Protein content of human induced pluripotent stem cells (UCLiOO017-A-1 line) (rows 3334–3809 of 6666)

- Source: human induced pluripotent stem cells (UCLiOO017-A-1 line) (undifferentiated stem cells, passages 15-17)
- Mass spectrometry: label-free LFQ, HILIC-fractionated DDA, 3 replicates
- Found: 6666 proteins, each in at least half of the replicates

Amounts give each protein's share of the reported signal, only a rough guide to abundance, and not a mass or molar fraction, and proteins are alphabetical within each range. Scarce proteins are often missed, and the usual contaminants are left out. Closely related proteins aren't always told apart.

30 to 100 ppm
- ABLIM1, Actin-binding LIM protein 1
- ABRAXAS2, BRISC complex subunit Abraxas 2
- ACAA1, 3-ketoacyl-CoA thiolase, peroxisomal
- ACOT8, Acyl-coenzyme A thioesterase 8
- ADAM17, Disintegrin and metalloproteinase domain-containing protein 17
- ALG1, Chitobiosyldiphosphodolichol beta-mannosyltransferase
- ANXA1, Annexin A1
- ARFGAP3, ADP-ribosylation factor GTPase-activating protein 3
- ARGLU1, Arginine and glutamate-rich protein 1
- ARHGAP23, Rho GTPase-activating protein 23
- ARID4B, AT-rich interactive domain-containing protein 4B
- ARL1, ADP-ribosylation factor-like protein 1
- ARMC9, LisH domain-containing protein ARMC9
- AS3MT, Arsenite methyltransferase
- ASCC2, Activating signal cointegrator 1 complex subunit 2
- BABAM1, BRISC and BRCA1-A complex member 1
- BAG5, BAG family molecular chaperone regulator 5
- BLVRB, Flavin reductase (NADPH)
- BOLA2, BolA-like protein 2
- C11orf98, Uncharacterized protein C11orf98
- C2orf49, Ashwin
- CA2, Carbonic anhydrase 2
- CACNA2D1, Voltage-dependent calcium channel subunit alpha-2/delta-1
- CACTIN, Splicing factor Cactin
- CAMK2B, Calcium/calmodulin-dependent protein kinase type II subunit beta
- CAPN6, Calpain-6
- CASP6, Caspase-6
- CBR3, Carbonyl reductase [NADPH] 3
- CCDC137, Coiled-coil domain-containing protein 137
- CCNA2, Cyclin-A2
- CCS, Copper chaperone for superoxide dismutase
- CD74, HLA class II histocompatibility antigen gamma chain
- CDC26, Anaphase-promoting complex subunit CDC26
- CDC42EP4, Cdc42 effector protein 4
- CDCA5, Sororin
- CDKAL1, Threonylcarbamoyladenosine tRNA methylthiotransferase
- CENPH, Centromere protein H
- CETN2, Centrin-2
- CGGBP1, CGG triplet repeat-binding protein 1
- CHTOP, Chromatin target of PRMT1 protein
- CNBP, CCHC-type zinc finger nucleic acid binding protein
- CNN1, Calponin-1
- COA1, Cytochrome c oxidase assembly factor 1 homolog
- COG4, Conserved oligomeric Golgi complex subunit 4
- COG7, Conserved oligomeric Golgi complex subunit 7
- COL6A1, Collagen alpha-1(VI) chain
- COQ5, 2-methoxy-6-polyprenyl-1,4-benzoquinol methylase, mitochondrial
- CORO1A, Coronin-1A
- COX20, Cytochrome c oxidase assembly protein COX20, mitochondrial
- CPNE1, Copine-1
- CPS1, Carbamoyl-phosphate synthase [ammonia], mitochondrial
- CRACD, Capping protein-inhibiting regulator of actin dynamics
- CRBN, Protein cereblon
- CRYZL1, Quinone oxidoreductase-like protein 1
- CUSTOS, Protein CUSTOS
- DAB2IP, Disabled homolog 2-interacting protein
- DCAKD, Dephospho-CoA kinase domain-containing protein
- DCP1A, mRNA-decapping enzyme 1A
- DCTN3, Dynactin subunit 3
- DDX28, Probable ATP-dependent RNA helicase DDX28
- DDX31
- DDX55, ATP-dependent RNA helicase DDX55
- DHODH, Dihydroorotate dehydrogenase (quinone), mitochondrial
- DHPS, Deoxyhypusine synthase
- DNAJC19, Mitochondrial import inner membrane translocase subunit TIM14
- DNAJC21, DnaJ homolog subfamily C member 21
- DPP9, Dipeptidyl peptidase 9
- DROSHA, Ribonuclease 3
- DSC2, Desmocollin-2
- DSN1, Kinetochore-associated protein DSN1 homolog
- DYRK1A, Dual specificity tyrosine-phosphorylation-regulated kinase 1A
- ECE1, Endothelin-converting enzyme 1
- EIF1AD, Probable RNA-binding protein EIF1AD
- EIF2B5, Translation initiation factor eIF2B subunit epsilon
- EIPR1, EARP and GARP complex-interacting protein 1
- ELP3, Elongator complex protein 3
- EMC4, ER membrane protein complex subunit 4
- EML1, Echinoderm microtubule-associated protein-like 1
- EPN2, Epsin-2
- ERCC2, General transcription and DNA repair factor IIH helicase subunit XPD
- ERI1, 3'-5' exoribonuclease 1
- ESYT2, Extended synaptotagmin-2
- ETV6, Transcription factor ETV6
- EXD2, Exonuclease 3'-5' domain-containing protein 2
- EXOC8, Exocyst complex component 8
- EXTL2, Exostosin-like 2
- FAH, Fumarylacetoacetase
- FAM193A, Protein FAM193A
- FAM83D, Protein FAM83D
- FBXO22, F-box only protein 22
- FKBP15, FK506-binding protein 15
- FNBP1, Formin-binding protein 1
- FNTB, Protein farnesyltransferase subunit beta
- FOXK2, Forkhead box protein K2
- GABRB3, Gamma-aminobutyric acid receptor subunit beta-3
- GCA, Grancalcin
- GGA1, ADP-ribosylation factor-binding protein GGA1
- GGA3, ADP-ribosylation factor-binding protein GGA3
- GLE1, mRNA export factor GLE1
- GLMN, Glomulin
- GMPPB, Mannose-1-phosphate guanylyltransferase catalytic subunit beta
- GNAQ, Guanine nucleotide-binding protein G(q) subunit alpha
- GNB2, Guanine nucleotide-binding protein G(I)/G(S)/G(T) subunit beta-2
- GNPAT, Dihydroxyacetone phosphate acyltransferase
- GPT2, Alanine aminotransferase 2
- GTF2E1, General transcription factor IIE subunit 1
- HDHD5, Haloacid dehalogenase-like hydrolase domain-containing 5
- HLA-DQB1, HLA class II histocompatibility antigen, DQ beta 1 chain
- HMG20A, High mobility group protein 20A
- HMGA2, High mobility group protein HMGI-C
- HMGN2, Non-histone chromosomal protein HMG-17
- HMGN3, High mobility group nucleosome-binding domain-containing protein 3
- HOOK2, Protein Hook homolog 2
- HSDL1, Inactive hydroxysteroid dehydrogenase-like protein 1
- HSP90AA5P, Putative heat shock protein HSP 90-alpha A5
- IDH3B, Isocitrate dehydrogenase [NAD] subunit beta, mitochondrial
- IKBKG, NF-kappa-B essential modulator
- INTS13, Integrator complex subunit 13
- INTS4, Integrator complex subunit 4
- INTS9, Integrator complex subunit 9
- IQSEC2, IQ motif and SEC7 domain-containing protein 2
- IRF3, Interferon regulatory factor 3
- ITPR2, Inositol 1,4,5-trisphosphate-gated calcium channel ITPR2
- ITPR3, Inositol 1,4,5-trisphosphate-gated calcium channel ITPR3
- IVNS1ABP, Influenza virus NS1A-binding protein
- JADE1, Protein Jade-1
- KATNB1, Katanin p80 WD40 repeat-containing subunit B1
- KCTD3, BTB/POZ domain-containing protein KCTD3
- KDM4A, Lysine-specific demethylase 4A
- KDM6A, Lysine-specific demethylase 6A
- KGD4, Alpha-ketoglutarate dehydrogenase component 4
- KHDC4, KH homology domain-containing protein 4
- KHDRBS3, KH domain-containing, RNA-binding, signal transduction-associated protein 3
- KIF3A, Kinesin-like protein KIF3A
- KIF3B, Kinesin-like protein KIF3B
- KLC4, Kinesin light chain 4
- KRI1, Protein KRI1 homolog
- L2HGDH, L-2-hydroxyglutarate dehydrogenase, mitochondrial
- LANCL1, Glutathione S-transferase LANCL1
- LARP7, La-related protein 7
- LIMK2, LIM domain kinase 2
- LIPA, Lysosomal acid lipase/cholesteryl ester hydrolase
- LMCD1, LIM and cysteine-rich domains protein 1
- LMO7, LIM domain only protein 7
- LRIF1, Ligand-dependent nuclear receptor-interacting factor 1
- LRRC8A, Volume-regulated anion channel subunit LRRC8A
- LRSAM1, E3 ubiquitin-protein ligase LRSAM1
- MAP4K5, Mitogen-activated protein kinase kinase kinase kinase 5
- MAPKAPK2, MAP kinase-activated protein kinase 2
- MARK1, Serine/threonine-protein kinase MARK1
- MB21D2, Nucleotidyltransferase MB21D2
- MCCC1, Methylcrotonoyl-CoA carboxylase subunit alpha, mitochondrial
- MCRIP1, Mapk-regulated corepressor-interacting protein 1
- MED14, Mediator of RNA polymerase II transcription subunit 14
- MED15, Mediator of RNA polymerase II transcription subunit 15
- MED27, Mediator of RNA polymerase II transcription subunit 27
- MFN1, Mitofusin-1
- MGAT1, Alpha-1,3-mannosyl-glycoprotein 2-beta-N-acetylglucosaminyltransferase
- MINK1, Misshapen-like kinase 1
- MLF2, Myeloid leukemia factor 2
- MME, Neprilysin
- MOSPD2, Motile sperm domain-containing protein 2
- MRI1, Methylthioribose-1-phosphate isomerase
- MRPL21, Large ribosomal subunit protein bL21m
- MRPL9, Large ribosomal subunit protein bL9m
- MRPS10, Small ribosomal subunit protein uS10m
- MRPS11, Small ribosomal subunit protein uS11m
- MRPS17, Small ribosomal subunit protein uS17m
- MRPS24, Small ribosomal subunit protein uS3m
- MRPS34, Small ribosomal subunit protein mS34
- MTCH1, Mitochondrial carrier homolog 1
- MTMR1, Phosphatidylinositol-3-phosphate phosphatase MTMR1
- MTMR2, Phosphatidylinositol-3,5-bisphosphate 3-phosphatase MTMR2
- MYL6B, Myosin light chain 6B
- N4BP1, NEDD4-binding protein 1
- NAA20, N-alpha-acetyltransferase 20
- NARS
- NAV2, Neuron navigator 2
- NCAPH2, Condensin-2 complex subunit H2
- NDUFAF1, Complex I intermediate-associated protein 30, mitochondrial
- NDUFB8, NADH dehydrogenase [ubiquinone] 1 beta subcomplex subunit 8, mitochondrial
- NDUFC2/NDUFC2-KCTD14, NADH dehydrogenase [ubiquinone] 1 subunit C2
- NELFCD, Negative elongation factor C/D
- NEO1, Neogenin
- NIP7, 60S ribosome subunit biogenesis protein NIP7 homolog
- NME4, Nucleoside diphosphate kinase, mitochondrial
- NPC1, NPC intracellular cholesterol transporter 1
- NPTN, Neuroplastin
- NSMCE3, Non-structural maintenance of chromosomes element 3 homolog
- NT5C2, Cytosolic purine 5'-nucleotidase
- NUDT16L1, Tudor-interacting repair regulator protein
- P3H3, Prolyl 3-hydroxylase 3
- PAXBP1, PAX3- and PAX7-binding protein 1
- PDCD2L, Programmed cell death protein 2-like
- PGP, Glycerol-3-phosphate phosphatase
- PI4KA, Phosphatidylinositol 4-kinase alpha
- PIKFYVE, 1-phosphatidylinositol 3-phosphate 5-kinase
- PJA2, E3 ubiquitin-protein ligase Praja-2
- PKMYT1, Membrane-associated tyrosine- and threonine-specific cdc2-inhibitory kinase
- PLCD1, 1-phosphatidylinositol 4,5-bisphosphate phosphodiesterase delta-1
- PNPLA6, Patatin-like phospholipase domain-containing protein 6
- POGLUT2, Protein O-glucosyltransferase 2
- POLR2G, DNA-directed RNA polymerase II subunit RPB7
- POLR3D, DNA-directed RNA polymerase III subunit RPC4
- POLRMT, DNA-directed RNA polymerase, mitochondrial
- PPM1F, Protein phosphatase 1F
- PPP1R21, Protein phosphatase 1 regulatory subunit 21
- PPP4C, Serine/threonine-protein phosphatase 4 catalytic subunit
- PRKACA, cAMP-dependent protein kinase catalytic subunit alpha
- PRKAR2B, cAMP-dependent protein kinase type II-beta regulatory subunit
- PRKCD, Protein kinase C delta type
- PRKD2, Serine/threonine-protein kinase D2
- PRPF38B, Pre-mRNA-splicing factor 38B
- PSMD10, 26S proteasome non-ATPase regulatory subunit 10
- PTPN6, Tyrosine-protein phosphatase non-receptor type 6
- PUS3, tRNA pseudouridine(38/39) synthase
- QSOX2, Sulfhydryl oxidase 2
- RAB5A, Ras-related protein Rab-5A
- RAP1GAP2, Rap1 GTPase-activating protein 2
- RAP2B, Ras-related protein Rap-2b
- RASAL2, Ras GTPase-activating protein nGAP
- RCOR1, REST corepressor 1
- REEP5, Receptor expression-enhancing protein 5
- RIOK1, Serine/threonine-protein kinase RIO1
- RIOK2, Serine/threonine-protein kinase RIO2
- RPS6KA3, Ribosomal protein S6 kinase alpha-3
- RRP8, Ribosomal RNA-processing protein 8
- SACS, Sacsin
- SCRN1, Secernin-1
- SEC24B, Protein transport protein Sec24B
- SELENOF, Selenoprotein F
- SETD1A, Histone-lysine N-methyltransferase SETD1A
- SF3A2, Splicing factor 3A subunit 2
- SGTA, Small glutamine-rich tetratricopeptide repeat-containing protein alpha
- SH3D19, SH3 domain-containing protein 19
- SHMT1, Serine hydroxymethyltransferase, cytosolic
- SIRT3, NAD-dependent protein deacetylase sirtuin-3, mitochondrial
- SLC30A1, Proton-coupled zinc antiporter SLC30A1
- SLU7, Pre-mRNA-splicing factor SLU7
- SMYD5, Protein-lysine N-trimethyltransferase SMYD5
- SNTB1, Beta-1-syntrophin
- SORBS3, Vinexin
- SORT1, Sortilin
- SOX2, Transcription factor SOX-2
- SPINDOC, Spindlin interactor and repressor of chromatin-binding protein
- STK24, Serine/threonine-protein kinase 24
- SYNRG, Synergin gamma
- TBC1D22A, TBC1 domain family member 22A
- TBCC, Tubulin-specific chaperone C
- TBL1X, F-box-like/WD repeat-containing protein TBL1X
- TCF7L2, Transcription factor 7-like 2
- TENM3, Teneurin-3
- TGS1, Trimethylguanosine synthase
- TIMM17B, Mitochondrial import inner membrane translocase subunit Tim17-B
- TKFC, Triokinase/FMN cyclase
- TLK2, Serine/threonine-protein kinase tousled-like 2
- TMEM128, Transmembrane protein 128
- TMEM131, Transmembrane protein 131
- TOM1, Target of Myb1 membrane trafficking protein
- TOPBP1, DNA topoisomerase 2-binding protein 1
- TP53RK, EKC/KEOPS complex subunit TP53RK
- TPP1, Tripeptidyl-peptidase 1
- TRIR, Telomerase RNA component interacting RNase
- TST, Thiosulfate sulfurtransferase
- TTC19, Tetratricopeptide repeat protein 19, mitochondrial
- TTC39C, Tetratricopeptide repeat protein 39C
- TTF1, Transcription termination factor 1
- TXNRD2, Thioredoxin reductase 2, mitochondrial
- UBE2T, Ubiquitin-conjugating enzyme E2 T
- UFC1, Ubiquitin-fold modifier-conjugating enzyme 1
- UHRF2, E3 ubiquitin-protein ligase UHRF2
- UIMC1, BRCA1-A complex subunit RAP80
- UNC119, Protein unc-119 homolog A
- UQCRQ, Cytochrome b-c1 complex subunit 8
- VPS13C, Intermembrane lipid transfer protein VPS13C
- VPS25, Vacuolar protein-sorting-associated protein 25
- VPS35L, VPS35 endosomal protein-sorting factor-like
- VPS37A, Vacuolar protein sorting-associated protein 37A
- VPS53, Vacuolar protein sorting-associated protein 53 homolog
- WDR82, WD repeat-containing protein 82
- YTHDF1, YTH domain-containing family protein 1
- YWHAQ, 14-3-3 protein theta
- ZIC3, Zinc finger protein ZIC 3
- ZMYM3, Zinc finger MYM-type protein 3
- ZNF318, Zinc finger protein 318
- ZNF589, Zinc finger protein 589
- ZNF629, Zinc finger protein 629
- ZNF644, Zinc finger protein 644
- ZNHIT6, Box C/D snoRNA protein 1

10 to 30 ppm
- ABCD3, ATP-binding cassette sub-family D member 3
- ACAD9, Complex I assembly factor ACAD9, mitochondrial
- ACOT1/ACOT2, Acyl-coenzyme A thioesterase 1
- ACP2, Lysosomal acid phosphatase
- ACSS2, Acetyl-coenzyme A synthetase, cytoplasmic
- ACTR5, Actin-related protein 5
- ADK, Adenosine kinase
- ADO, 2-aminoethanethiol dioxygenase
- AKR1C3, Aldo-keto reductase family 1 member C3
- AP1G2, AP-1 complex subunit gamma-like 2
- APAF1, Apoptotic protease-activating factor 1
- APBB1, Amyloid beta precursor protein binding family B member 1
- ARHGEF11, Rho guanine nucleotide exchange factor 11
- ARIH2, E3 ubiquitin-protein ligase ARIH2
- ARL14EP, ARL14 effector protein
- ARRB2, Beta-arrestin-2
- ARVCF, Splicing regulator ARVCF
- ATP1A2, Sodium/potassium-transporting ATPase subunit alpha-2
- ATP1A3, Sodium/potassium-transporting ATPase subunit alpha-3
- BCOR, BCL-6 corepressor
- BRK1, Protein BRICK1
- C1orf122, Uncharacterized protein C1orf122
- CASC3, Protein CASC3
- CASP9, Caspase-9
- CBFB, Core-binding factor subunit beta
- CDC34, Ubiquitin-conjugating enzyme E2 R1
- CENPU, Centromere protein U
- CETN3, Centrin-3
- CHMP4A, Charged multivesicular body protein 4a
- CLPP, ATP-dependent Clp protease proteolytic subunit, mitochondrial
- CLSTN1, Calsyntenin-1
- CNPY4, Protein canopy homolog 4
- COA3, Cytochrome c oxidase assembly factor 3 homolog, mitochondrial
- COASY, Bifunctional coenzyme A synthase
- COG3, Conserved oligomeric Golgi complex subunit 3
- CREB1, Cyclic AMP-responsive element-binding protein 1
- CSNK1E, Casein kinase I isoform epsilon
- CTSZ, Cathepsin Z
- CYP20A1, Cytochrome P450 20A1
- DAPK3, Death-associated protein kinase 3
- DCAF11, DDB1- and CUL4-associated factor 11
- DCAF8, DDB1- and CUL4-associated factor 8
- DCUN1D1, DCN1-like protein 1
- DDR1, Epithelial discoidin domain-containing receptor 1
- DERL1, Derlin-1
- DLG4, Disks large homolog 4
- DNAJB5, DnaJ homolog subfamily B member 5
- DNAJC17, DnaJ homolog subfamily C member 17
- DNASE2, Deoxyribonuclease-2-alpha
- DTD1, D-aminoacyl-tRNA deacylase 1
- DUSP23, Dual specificity protein phosphatase 23
- ECHDC3, Enoyl-CoA hydratase domain-containing protein 3, mitochondrial
- EDRF1, Erythroid differentiation-related factor 1
- EIF4EBP2, Eukaryotic translation initiation factor 4E-binding protein 2
- EMSY, BRCA2-interacting transcriptional repressor EMSY
- EPHB4, Ephrin type-B receptor 4
- ERLIN1, Erlin-1
- EXOC3, Exocyst complex component 3
- EXOSC2, Exosome complex component RRP4
- FARP1, FERM, ARHGEF and pleckstrin domain-containing protein 1
- FLVCR1, Choline/ethanolamine transporter FLVCR1
- FN3KRP, Ketosamine-3-kinase
- FNTA, Protein farnesyltransferase/geranylgeranyltransferase type-1 subunit alpha
- FYTTD1, UAP56-interacting factor
- GAP43, Neuromodulin
- GM2A, Ganglioside GM2 activator
- GMNN, Geminin
- GMPR2, GMP reductase 2
- GTF2B, Transcription initiation factor IIB
- GTSE1, G2 and S phase-expressed protein 1
- HDDC2, 5'-deoxynucleotidase HDDC2
- HEXA, Beta-hexosaminidase subunit alpha
- HLA-C, HLA class I histocompatibility antigen, C alpha chain
- HRAS, GTPase HRas
- HSDL2, Hydroxysteroid dehydrogenase-like protein 2
- IBTK, Inhibitor of Bruton tyrosine kinase
- IGF1R, Insulin-like growth factor 1 receptor
- IKBKB, Inhibitor of nuclear factor kappa-B kinase subunit beta
- KIF1Bbeta, Kinesin-like protein
- KLHDC4, Kelch domain-containing protein 4
- LACTB2, Endoribonuclease LACTB2
- LANCL2, LanC-like protein 2
- LARP4B, La-related protein 4B
- LYN, Tyrosine-protein kinase Lyn
- M6PR, Cation-dependent mannose-6-phosphate receptor
- MAN1B1, Endoplasmic reticulum mannosyl-oligosaccharide 1,2-alpha-mannosidase
- MANBA, Beta-mannosidase
- MAP1A, Microtubule-associated protein 1A
- MAP7D3, MAP7 domain-containing protein 3
- MAPKAPK3, MAP kinase-activated protein kinase 3
- MBLAC2, Acyl-coenzyme A thioesterase MBLAC2
- MCL1, Induced myeloid leukemia cell differentiation protein Mcl-1
- MCRIP2, MAPK regulated corepressor interacting protein 2
- MCU, Calcium uniporter protein, mitochondrial
- MICALL1, MICAL-like protein 1
- MRPL17, Large ribosomal subunit protein bL17m
- MRPL30, Large ribosomal subunit protein uL30m
- MSI2, RNA-binding protein Musashi homolog 2
- NAA30, N-alpha-acetyltransferase 30
- NDUFS5, NADH dehydrogenase [ubiquinone] iron-sulfur protein 5
- NME3, Nucleoside diphosphate kinase 3
- NUDT11, Diphosphoinositol polyphosphate phosphohydrolase 3-beta
- NUMBL, Numb-like protein
- OCIAD2, OCIA domain-containing protein 2
- ORC5, Origin recognition complex subunit 5
- PARVA, Alpha-parvin
- PATZ1, POZ-, AT hook-, and zinc finger-containing protein 1
- PCYOX1L, Prenylcysteine oxidase 1-like
- PDK3, [Pyruvate dehydrogenase (acetyl-transferring)] kinase isozyme 3, mitochondrial
- PDXP, Chronophin
- PEX1, Peroxisomal ATPase PEX1
- PHF14, PHD finger protein 14
- PHLDB2, Pleckstrin homology-like domain family B member 2
- PIN1, Peptidyl-prolyl cis-trans isomerase NIMA-interacting 1
- PLCH1, 1-phosphatidylinositol 4,5-bisphosphate phosphodiesterase eta-1
- PLD2, Phospholipase D2
- POLR2H, DNA-directed RNA polymerases I, II, and III subunit RPABC3
- PPFIA2, Liprin-alpha-2
- PPHLN1, Periphilin-1
- PPP6C, Serine/threonine-protein phosphatase 6 catalytic subunit
- PRPF18, Pre-mRNA-splicing factor 18
- PSMG2, Proteasome assembly chaperone 2
- PTPN9, Tyrosine-protein phosphatase non-receptor type 9
- PTPRK, Receptor-type tyrosine-protein phosphatase kappa
- QTRT1, Queuine tRNA-ribosyltransferase catalytic subunit 1
- RAB13, Ras-related protein Rab-13
- RAB35, Ras-related protein Rab-35
- RAB4A, Ras-related protein Rab-4A
- RABAC1, Prenylated Rab acceptor protein 1
- RAF1, RAF proto-oncogene serine/threonine-protein kinase
- RBBP9, Serine hydrolase RBBP9
- RBM38, RNA-binding protein 38
- RBP1, Retinol-binding protein 1
- RDH14, Retinol dehydrogenase 14
- RFX3, Transcription factor RFX3
- RGPD3/RGPD4, RanBP2-like and GRIP domain-containing protein 3
- RIPOR2, Rho family-interacting cell polarization regulator 2
- RPL32, Large ribosomal subunit protein eL32
- RPP40, Ribonuclease P protein subunit p40
- RREB1, Ras-responsive element-binding protein 1
- S100A10, Protein S100-A10
- SCAMP1, Secretory carrier-associated membrane protein 1
- SIRT5, NAD-dependent protein deacylase sirtuin-5, mitochondrial
- SIX4, Homeobox protein SIX4
- SLAIN2, SLAIN motif-containing protein 2
- SLC12A7, Solute carrier family 12 member 7
- SMG7, Nonsense-mediated mRNA decay factor SMG7
- SNRPB, Small nuclear ribonucleoprotein-associated proteins B and B'
- SNX4, Sorting nexin-4
- SPCS3, Signal peptidase complex subunit 3
- SPG11, Spatacsin
- SPTY2D1, Protein SPT2 homolog
- SRC, Proto-oncogene tyrosine-protein kinase Src
- SRGAP2, SLIT-ROBO Rho GTPase-activating protein 2
- SUPT4H1, Transcription elongation factor SPT4
- SYN1, Synapsin-1
- SYPL1, Synaptophysin-like protein 1
- TACO1, Translational activator of cytochrome c oxidase 1
- TBK1, Serine/threonine-protein kinase TBK1
- TCF4, Transcription factor 4
- TELO2, Telomere length regulation protein TEL2 homolog
- TERF1, Telomeric repeat-binding factor 1
- TFB1M, Dimethyladenosine transferase 1, mitochondrial
- TFE3, Transcription factor E3
- TIMM29, Mitochondrial import inner membrane translocase subunit Tim29
- TK1, Thymidine kinase, cytosolic
- TLK1, Serine/threonine-protein kinase tousled-like 1
- TMEM106B, Transmembrane protein 106B
- TMEM115, Transmembrane protein 115
- TMEM30A, Cell cycle control protein 50A
- TRIM27, Zinc finger protein RFP
- TRIM65, E3 ubiquitin-protein ligase TRIM65
- TRIOBP, TRIO and F-actin-binding protein
- TSEN54, tRNA-splicing endonuclease subunit Sen54
- TTC27, Tetratricopeptide repeat protein 27
- TTC9C, Tetratricopeptide repeat protein 9C
- UBR1, E3 ubiquitin-protein ligase UBR1
- UTP11, Probable U3 small nucleolar RNA-associated protein 11
- VPS18, Vacuolar protein sorting-associated protein 18 homolog
- WBP2, WW domain-binding protein 2
- WDR41, WD repeat-containing protein 41
- XPC, DNA repair protein complementing XP-C cells
- ZC3H7B, Zinc finger CCCH domain-containing protein 7B
- ZC3HC1, Zinc finger C3HC-type protein 1
- ZFAND6, AN1-type zinc finger protein 6
- ZNF451, E3 SUMO-protein ligase ZNF451
- ZWINT, Outer kinetochore KNL1 complex subunit ZWINT